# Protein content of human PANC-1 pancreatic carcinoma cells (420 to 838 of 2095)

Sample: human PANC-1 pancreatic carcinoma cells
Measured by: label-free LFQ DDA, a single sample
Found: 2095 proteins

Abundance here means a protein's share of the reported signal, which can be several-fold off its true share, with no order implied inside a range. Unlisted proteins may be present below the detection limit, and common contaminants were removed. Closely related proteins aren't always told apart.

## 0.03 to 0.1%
gene name	description
A6NN80	
ACAD9	Complex I assembly factor ACAD9, mitochondrial
AIMP1	Aminoacyl tRNA synthase complex-interacting multifunctional protein 1
BANF1	Barrier-to-autointegration factor
BSG	Basigin
CAPN2	Calpain-2 catalytic subunit
CAT	Catalase
CDK1	Cyclin-dependent kinase 1
CNBP	CCHC-type zinc finger nucleic acid binding protein
DDX1	ATP-dependent RNA helicase DDX1
DYNLL1	Dynein light chain 1, cytoplasmic
ECHS1	Enoyl-CoA hydratase, mitochondrial
EIF2S1	Eukaryotic translation initiation factor 2 subunit 1
EIF3E	Eukaryotic translation initiation factor 3 subunit E
EIF3L	Eukaryotic translation initiation factor 3 subunit L
EIF4H	Eukaryotic translation initiation factor 4H
ELOB	Elongin-B
ERH	Enhancer of rudimentary homolog
GFPT1	Glutamine--fructose-6-phosphate aminotransferase [isomerizing] 1
GSPT1	Eukaryotic peptide chain release factor GTP-binding subunit ERF3A
H1-5	Histone H1.5
HMGA1	High mobility group protein HMG-I/HMG-Y
HNRNPR	Heterogeneous nuclear ribonucleoprotein R
HSD17B10	3-hydroxyacyl-CoA dehydrogenase type-2
HSP90AB2P	Putative heat shock protein HSP 90-beta 2
IARS1	Isoleucine--tRNA ligase, cytoplasmic
IDH1	Isocitrate dehydrogenase [NADP] cytoplasmic
ILF2	Interleukin enhancer-binding factor 2
KARS1	Lysine--tRNA ligase
KIF5B	Kinesin-1 heavy chain
LRRFIP1	Leucine-rich repeat flightless-interacting protein 1
LTA4H	Leukotriene A-4 hydrolase
MARS1	Methionine--tRNA ligase, cytoplasmic
MCM4	DNA replication licensing factor MCM4
MTPN	Myotrophin
NAP1L4	Nucleosome assembly protein 1-like 4
PHB2	Prohibitin-2
PPP2R1A	Serine/threonine-protein phosphatase 2A 65 kDa regulatory subunit A alpha isoform
PSMA4	Proteasome subunit alpha type-4
PSMC1	26S proteasome regulatory subunit 4
PSMC2	26S proteasome regulatory subunit 7
PSMC5	26S proteasome regulatory subunit 8
PSMC6	26S proteasome regulatory subunit 10B
PSMD1	26S proteasome non-ATPase regulatory subunit 1
QARS1	Glutamine--tRNA ligase
RAC1/RAC3	Ras-related C3 botulinum toxin substrate 1
RBBP4	Histone-binding protein RBBP4
RHOG	Rho-related GTP-binding protein RhoG
RPL13A/RPL13AP3	Large ribosomal subunit protein uL13
RPL19	Large ribosomal subunit protein eL19
RPL23	Large ribosomal subunit protein uL14
RPL36AL/RPL36A	Ribosomal protein eL42-like
RPL38	Large ribosomal subunit protein eL38
RPLP1	Large ribosomal subunit protein P1
RPN1	Dolichyl-diphosphooligosaccharide--protein glycosyltransferase subunit 1
RPS17	Small ribosomal subunit protein eS17
RPS6	Small ribosomal subunit protein eS6
RTN4	Reticulon-4
SF3B2	Splicing factor 3B subunit 2
SH3BGRL3	SH3 domain-binding glutamic acid-rich-like protein 3
SLIRP	SRA stem-loop-interacting RNA-binding protein, mitochondrial
SNRPB/SNRPN	Small nuclear ribonucleoprotein-associated proteins B and B'
TPT1	Translationally-controlled tumor protein
TXNRD1	Thioredoxin reductase 1, cytoplasmic
YARS1	Tyrosine--tRNA ligase, cytoplasmic
YWHAH	14-3-3 protein eta
ZYX	Zyxin

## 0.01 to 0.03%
gene name	description
ABCE1	ATP-binding cassette sub-family E member 1
ABCF1	ATP-binding cassette sub-family F member 1
ABLIM1	Actin-binding LIM protein 1
ACAA2	3-ketoacyl-CoA thiolase, mitochondrial
ACAT2	Acetyl-CoA acetyltransferase, cytosolic
ACO2	Aconitate hydratase, mitochondrial
ACOT7	Cytosolic acyl coenzyme A thioester hydrolase
ACTR1A	Alpha-centractin
ADH5	Alcohol dehydrogenase class-3
ADK	Adenosine kinase
AFAP1L2	Actin filament-associated protein 1-like 2
AIFM1	Apoptosis-inducing factor 1, mitochondrial
AK2	Adenylate kinase 2, mitochondrial
AKR1A1	Aldo-keto reductase family 1 member A1
AKR1B1	Aldo-keto reductase family 1 member B1
ALDH1A3	Retinaldehyde dehydrogenase 3
ALYREF	THO complex subunit 4
ANP32B	Acidic leucine-rich nuclear phosphoprotein 32 family member B
ANXA11	Annexin A11
ANXA7	Annexin A7
AP1B1	AP-1 complex subunit beta-1
AP2B1	AP-2 complex subunit beta
APEX1	DNA repair nuclease/redox regulator APEX1
APMAP	Adipocyte plasma membrane-associated protein
APRT	Adenine phosphoribosyltransferase
ARF4	ADP-ribosylation factor 4
ARPC1B	Actin-related protein 2/3 complex subunit 1B
ARPC2	Actin-related protein 2/3 complex subunit 2
ARPC3	Actin-related protein 2/3 complex subunit 3
ARPC5	Actin-related protein 2/3 complex subunit 5
ASNS	Asparagine synthetase [glutamine-hydrolyzing]
ATOX1	Copper transport protein ATOX1
ATP2A2	Sarcoplasmic/endoplasmic reticulum calcium ATPase 2
ATP5F1C	ATP synthase F(1) complex subunit gamma, mitochondrial
ATP5PD	ATP synthase peripheral stalk subunit d, mitochondrial
ATP5PF	ATP synthase peripheral stalk subunit F6, mitochondrial
ATP5PO	ATP synthase peripheral stalk subunit OSCP, mitochondrial
ATXN2L	Ataxin-2-like protein
BCAP31	B-cell receptor-associated protein 31
BOLA2	BolA-like protein 2
BTF3	Transcription factor BTF3
BUB3	Mitotic checkpoint protein BUB3
BZW1	eIF5-mimic protein 2
C1QBP	Complement component 1 Q subcomponent-binding protein, mitochondrial
CAD	Multifunctional protein CAD
CAPG	Macrophage-capping protein
CAPRIN1	Caprin-1
CARHSP1	Calcium-regulated heat-stable protein 1
CAV1	Caveolin-1
CBX3	Chromobox protein homolog 3
CBX5	Chromobox protein homolog 5
CCN1	CCN family member 1
CDC37	Hsp90 co-chaperone Cdc37
CDC42	Cell division control protein 42 homolog
CKAP4	Cytoskeleton-associated protein 4
CLIC4	Chloride intracellular channel protein 4
CLTA	Clathrin light chain A
CMPK1	UMP-CMP kinase
CNN2	Calponin-2
COL18A1	Collagen alpha-1(XVIII) chain
CORO1B	Coronin-1B
CORO1C	Coronin-1C
COX4I1	Cytochrome c oxidase subunit 4 isoform 1, mitochondrial
COX5B	Cytochrome c oxidase subunit 5B, mitochondrial
CPNE3	Copine-3
CRIP2	Cysteine-rich protein 2
CSDE1	Cold shock domain-containing protein E1
CSNK2A1/CSNK2A3	Casein kinase II subunit alpha
CTNNA1	Catenin alpha-1
CTSB	Cathepsin B
DAZAP1	DAZ-associated protein 1
DBN1	Drebrin
DBNL	Drebrin-like protein
DCTN1	Dynactin subunit 1
DCTN2	Dynactin subunit 2
DDB1	DNA damage-binding protein 1
DDT/DDTL	D-dopachrome decarboxylase
DDX21	Nucleolar RNA helicase 2
DDX6	Probable ATP-dependent RNA helicase DDX6
DECR1	2,4-dienoyl-CoA reductase [(3E)-enoyl-CoA-producing], mitochondrial
DEK	Protein DEK
DHX15	ATP-dependent RNA helicase DHX15
DIAPH1	Protein diaphanous homolog 1
DNAJA1	DnaJ homolog subfamily A member 1
DNAJB11	DnaJ homolog subfamily B member 11
DNM1L	Dynamin-1-like protein
DPP3	Dipeptidyl peptidase 3
DTYMK	Thymidylate kinase
DUT	Deoxyuridine 5'-triphosphate nucleotidohydrolase, mitochondrial
DYNC1I2	Cytoplasmic dynein 1 intermediate chain 2
EEF1A2	Elongation factor 1-alpha 2
EFTUD2	116 kDa U5 small nuclear ribonucleoprotein component
EGFR	Epidermal growth factor receptor
EIF2A	Eukaryotic translation initiation factor 2A
EIF2S2	Eukaryotic translation initiation factor 2 subunit 2
EIF3D	Eukaryotic translation initiation factor 3 subunit D
EIF3F	Eukaryotic translation initiation factor 3 subunit F
EIF3G	Eukaryotic translation initiation factor 3 subunit G
EIF3H	Eukaryotic translation initiation factor 3 subunit H
EIF3J	Eukaryotic translation initiation factor 3 subunit J
EIF3M	Eukaryotic translation initiation factor 3 subunit M
EIF4A3	Eukaryotic initiation factor 4A-III
EIF5	Eukaryotic translation initiation factor 5
EIF5B	Eukaryotic translation initiation factor 5B
ELAVL1	ELAV-like protein 1
ELOC	Elongin-C
EMD	Emerin
EML4	Echinoderm microtubule-associated protein-like 4
ENAH	Protein enabled homolog
EPHA2	Ephrin type-A receptor 2
ERP29	Endoplasmic reticulum resident protein 29
ESD	S-formylglutathione hydrolase
ETF1	Eukaryotic peptide chain release factor subunit 1
ETFA	Electron transfer flavoprotein subunit alpha, mitochondrial
ETFB	Electron transfer flavoprotein subunit beta
EWSR1	RNA-binding protein EWS
FABP5	Fatty acid-binding protein 5
FAM50A	Protein FAM50A
FARSB	Phenylalanine--tRNA ligase beta subunit
FAU	Ubiquitin-like FUBI-ribosomal protein eS30 fusion protein
FDPS	Farnesyl pyrophosphate synthase
FH	Fumarate hydratase, mitochondrial
FHL1	Four and a half LIM domains protein 1
FKBP3	Peptidyl-prolyl cis-trans isomerase FKBP3
FXR1	RNA-binding protein FXR1
G3BP2	Ras GTPase-activating protein-binding protein 2
GGCT	Gamma-glutamylcyclotransferase
GNAI2	Guanine nucleotide-binding protein G(i) subunit alpha-2
GNB1	Guanine nucleotide-binding protein G(I)/G(S)/G(T) subunit beta-1
GOT1	Aspartate aminotransferase, cytoplasmic
GOT2	Aspartate aminotransferase, mitochondrial
GRHPR	Glyoxylate reductase/hydroxypyruvate reductase
GRPEL1	GrpE protein homolog 1, mitochondrial
GSS	Glutathione synthetase
GTF2I	General transcription factor II-I
H2AZ2/H2AZ1	Histone H2A.V
HARS1	Histidine--tRNA ligase, cytoplasmic
HDGF	Hepatoma-derived growth factor
HMGB3	High mobility group protein B3
HNRNPAB	Heterogeneous nuclear ribonucleoprotein A/B
HNRNPDL	Heterogeneous nuclear ribonucleoprotein D-like
HNRNPH3	Heterogeneous nuclear ribonucleoprotein H3
HNRNPUL2	Heterogeneous nuclear ribonucleoprotein U-like protein 2
HPCAL1	Hippocalcin-like protein 1
HSD17B4	Peroxisomal multifunctional enzyme type 2
HUWE1	E3 ubiquitin-protein ligase HUWE1
IARS2	Isoleucine--tRNA ligase, mitochondrial
IGF2BP2	Insulin-like growth factor 2 mRNA-binding protein 2
IGF2BP3	Insulin-like growth factor 2 mRNA-binding protein 3
IGF2R	Cation-independent mannose-6-phosphate receptor
ITGA2	Integrin alpha-2
ITGA3	Integrin alpha-3
ITGAV	Integrin alpha-V
JPT2	Jupiter microtubule associated homolog 2
KPNA2	Importin subunit alpha-1
KPNA4	Importin subunit alpha-3
KTN1	Kinectin
LAP3	Cytosol aminopeptidase
LARS1	Leucine--tRNA ligase, cytoplasmic
LASP1	LIM and SH3 domain protein 1
LGALS3	Galectin-3
LIMA1	LIM domain and actin-binding protein 1
LMNB2	Lamin-B2
LRRC59	Leucine-rich repeat-containing protein 59
LUC7L2	Putative RNA-binding protein Luc7-like 2
LXN	Latexin
MACF1	Microtubule-actin cross-linking factor 1, isoforms 1/2/3/4/5
MACROH2A1	Core histone macro-H2A.1
MAP2K1	Dual specificity mitogen-activated protein kinase kinase 1
MARCKS	Myristoylated alanine-rich C-kinase substrate
MAT2A	S-adenosylmethionine synthase isoform type-2
MCM2	DNA replication licensing factor MCM2
MCM3	DNA replication licensing factor MCM3
MCM6	DNA replication licensing factor MCM6
MCM7	DNA replication licensing factor MCM7
MCRIP1	Mapk-regulated corepressor-interacting protein 1
MED29	Mediator of RNA polymerase II transcription subunit 29
MFGE8	Lactadherin
MTCH2	Mitochondrial carrier homolog 2
MYL1/MYL3	Myosin light chain 1/3, skeletal muscle isoform
MYO1C	Unconventional myosin-Ic
MYO6	Unconventional myosin-VI
NAMPT	Nicotinamide phosphoribosyltransferase
NARS1	Asparagine--tRNA ligase, cytoplasmic
NDUFAB1	Acyl carrier protein, mitochondrial
NIBAN2	Protein Niban 2
NOLC1	Nucleolar and coiled-body phosphoprotein 1
NOP58	Nucleolar protein 58
NSFL1C	NSFL1 cofactor p47
NSUN2	RNA cytosine C(5)-methyltransferase NSUN2
NT5C2	Cytosolic purine 5'-nucleotidase
NUDT5	ADP-sugar pyrophosphatase
NUMA1	Nuclear mitotic apparatus protein 1
NUTF2	Nuclear transport factor 2
OGDH	2-oxoglutarate dehydrogenase complex component E1
P4HA1	Prolyl 4-hydroxylase subunit alpha-1
PABPC4	Polyadenylate-binding protein 4
PAFAH1B2	Platelet-activating factor acetylhydrolase IB subunit alpha2
PARP1	Poly [ADP-ribose] polymerase 1
PCMT1	Protein-L-isoaspartate(D-aspartate) O-methyltransferase
PDCD5	Programmed cell death protein 5
PDHA1	Pyruvate dehydrogenase E1 component subunit alpha, somatic form, mitochondrial
PDHB	Pyruvate dehydrogenase E1 component subunit beta, mitochondrial
PEPD	Xaa-Pro dipeptidase
PFAS	Phosphoribosylformylglycinamidine synthase
PFDN2	Prefoldin subunit 2
PFDN6	Prefoldin subunit 6
PFN2	Profilin-2
PGM1	Phosphoglucomutase-1
PHGDH	D-3-phosphoglycerate dehydrogenase
POFUT1	GDP-fucose protein O-fucosyltransferase 1
PPP2CA	Serine/threonine-protein phosphatase 2A catalytic subunit alpha isoform
PRDX4	Peroxiredoxin-4
PRMT1	Protein arginine N-methyltransferase 1
PRMT5	Protein arginine N-methyltransferase 5
PRPF8	Pre-mRNA-processing-splicing factor 8
PSMA2	Proteasome subunit alpha type-2
PSMB2	Proteasome subunit beta type-2
PSMB4	Proteasome subunit beta type-4
PSMB5	Proteasome subunit beta type-5
PSMB6	Proteasome subunit beta type-6
PSMB7	Proteasome subunit beta type-7
PSMC3	26S proteasome regulatory subunit 6A
PSMD12	26S proteasome non-ATPase regulatory subunit 12
PSMD13	26S proteasome non-ATPase regulatory subunit 13
PSMD3	26S proteasome non-ATPase regulatory subunit 3
PSMD4	26S proteasome non-ATPase regulatory subunit 4
PSMD6	26S proteasome non-ATPase regulatory subunit 6
PSME2	Proteasome activator complex subunit 2
PUF60	Poly(U)-binding-splicing factor PUF60
RAB10	Ras-related protein Rab-10
RAB11B/RAB11A	Ras-related protein Rab-11B
RAB1A	Ras-related protein Rab-1A
RAB1B	Ras-related protein Rab-1B
RAB2A/RAB2B	Ras-related protein Rab-2A
RAB6A	Ras-related protein Rab-6A
RAB7A	Ras-related protein Rab-7a
RAD23B	UV excision repair protein RAD23 homolog B
RAD50	DNA repair protein RAD50
RALY	RNA-binding protein Raly
RANGAP1	Ran GTPase-activating protein 1
RAP1B/RAP1BL	Ras-related protein Rap-1b
RBBP7	Histone-binding protein RBBP7
RBM14	RNA-binding protein 14
RCC1	Regulator of chromosome condensation
RCC2	Protein RCC2
RDX	Radixin
RNPEP	Aminopeptidase B
RPL29	Large ribosomal subunit protein eL29
RPL34	Large ribosomal subunit protein eL34
RPL35A	Large ribosomal subunit protein eL33
RPL37A	Large ribosomal subunit protein eL43
RPL39P5/RPL39	Putative ribosomal protein eL39-like 5
RPN2	Dolichyl-diphosphooligosaccharide--protein glycosyltransferase subunit 2
RPS10/RPS10P5	Small ribosomal subunit protein eS10
RPS15	Small ribosomal subunit protein uS19
RPS23	Small ribosomal subunit protein uS12
RPS24	Small ribosomal subunit protein eS24
RPS26/RPS26P11	Small ribosomal subunit protein eS26
RPS28	Small ribosomal subunit protein eS28
RPS29	Small ribosomal subunit protein uS14
RPS5	Small ribosomal subunit protein uS7
RRBP1	Ribosome-binding protein 1
RSL1D1	Ribosomal L1 domain-containing protein 1
RTCB	RNA-splicing ligase RtcB homolog
SAFB	Scaffold attachment factor B1
SAR1A	Small COPII coat GTPase SAR1A
SARNP	SAP domain-containing ribonucleoprotein
SBDS	Ribosome maturation protein SBDS
SCP2	Sterol carrier protein 2
SCRN1	Secernin-1
SDHA	Succinate dehydrogenase [ubiquinone] flavoprotein subunit, mitochondrial
SEPTIN11	Septin-11
SERPINB6	Serpin B6
SERPINH1	Serpin H1
SF3A1	Splicing factor 3A subunit 1
SF3A3	Splicing factor 3A subunit 3
SF3B1	Splicing factor 3B subunit 1
SF3B3	Splicing factor 3B subunit 3
SFN	14-3-3 protein sigma
SHMT2	Serine hydroxymethyltransferase, mitochondrial
SHTN1	Shootin-1
SKP1	S-phase kinase-associated protein 1
SLC16A3	Monocarboxylate transporter 4
SLC25A3	Solute carrier family 25 member 3
SLC7A5	Large neutral amino acids transporter small subunit 1
SMS	Spermine synthase
SNAP23	Synaptosomal-associated protein 23
SNRNP200	U5 small nuclear ribonucleoprotein 200 kDa helicase
SNRNP70	U1 small nuclear ribonucleoprotein 70 kDa
SNRPD1	Small nuclear ribonucleoprotein Sm D1
SNRPF	Small nuclear ribonucleoprotein F
SNU13	NHP2-like protein 1
SPAG9	C-Jun-amino-terminal kinase-interacting protein 4
SPATS2L	SPATS2-like protein
SPINT2	Kunitz-type protease inhibitor 2
SRI	Sorcin
SRP14	Signal recognition particle 14 kDa protein
SRP9	Signal recognition particle 9 kDa protein
SRRM2	Serine/arginine repetitive matrix protein 2
SRRT	Serrate RNA effector molecule homolog
SRSF2	Serine/arginine-rich splicing factor 2
SRSF6	Serine/arginine-rich splicing factor 6
SRSF7	Serine/arginine-rich splicing factor 7
SSBP1	Single-stranded DNA-binding protein, mitochondrial
SSRP1	FACT complex subunit SSRP1
STAT1	Signal transducer and activator of transcription 1-alpha/beta
STOML2	Stomatin-like protein 2, mitochondrial
STRAP	Serine-threonine kinase receptor-associated protein
SUB1	Activated RNA polymerase II transcriptional coactivator p15
SUGT1	Protein SGT1 homolog
SUMO2	Small ubiquitin-related modifier 2
SUPT16H	FACT complex subunit SPT16
SWAP70	Switch-associated protein 70
TBCB	Tubulin-folding cofactor B
TCEA1	Transcription elongation factor A protein 1
TES	Testin
TFG	Protein TFG
THRAP3	Thyroid hormone receptor-associated protein 3
TIMM13	Mitochondrial import inner membrane translocase subunit Tim13
TMOD3	Tropomodulin-3
TMPO	Lamina-associated polypeptide 2, isoform alpha
TNPO1	Transportin-1
TPD52L2	Tumor protein D54
TPM1	Tropomyosin alpha-1 chain
TPR	Nucleoprotein TPR
TRAP1	Heat shock protein 75 kDa, mitochondrial
TRIM25	E3 ubiquitin/ISG15 ligase TRIM25
TSN	Translin
TUBB6	Tubulin beta-6 chain
TXNDC12	Thioredoxin domain-containing protein 12
TXNDC17	Thioredoxin domain-containing protein 17
TXNL1	Thioredoxin-like protein 1
U2AF1	Splicing factor U2AF 35 kDa subunit
UAP1	UDP-N-acetylhexosamine pyrophosphorylase
UBA2	SUMO-activating enzyme subunit 2
UBAP2L	Ubiquitin-associated protein 2-like
UBE2L3	Ubiquitin-conjugating enzyme E2 L3
UBE2M	NEDD8-conjugating enzyme Ubc12
UBE2Z	Ubiquitin-conjugating enzyme E2 Z
UBQLN1	Ubiquilin-1
UPF1	Regulator of nonsense transcripts 1
UPP1	Uridine phosphorylase 1
UQCRC1	Cytochrome b-c1 complex subunit 1, mitochondrial
UQCRC2	Cytochrome b-c1 complex subunit 2, mitochondrial
USO1	General vesicular transport factor p115
USP14	Ubiquitin carboxyl-terminal hydrolase 14
VAPA	Vesicle-associated membrane protein-associated protein A
VAT1	Synaptic vesicle membrane protein VAT-1 homolog
VBP1	Prefoldin subunit 3
VPS35	Vacuolar protein sorting-associated protein 35
WARS1	Tryptophan--tRNA ligase, cytoplasmic